Drosophila melanogaster fu12 (1-acyl-sn-glycerol-3-phosphate acyltransferase)

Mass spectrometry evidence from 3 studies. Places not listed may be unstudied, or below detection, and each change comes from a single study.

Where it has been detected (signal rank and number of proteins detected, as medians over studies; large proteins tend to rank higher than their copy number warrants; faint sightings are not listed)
  testis | no. 1800 of 5700 (1 study)
  midgut | no. 1500 of 2400 (1 study)

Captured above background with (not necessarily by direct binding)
  Golgi Mgat2-TurboID vs cytosolic V5-TurboID labeling [NeutrAvidin pull-downs of biotinylated proteins from fat body of Drosophila melanogaster larvae 6 h after wing imaginal disc ablation]: 2.1-fold (n=3)
  Golgi Mgat2-TurboID vs cytosolic V5-TurboID labeling [NeutrAvidin pull-downs of biotinylated proteins from fat body of Drosophila melanogaster larvae 0 h after wing imaginal disc ablation]: 2.4-fold (n=3)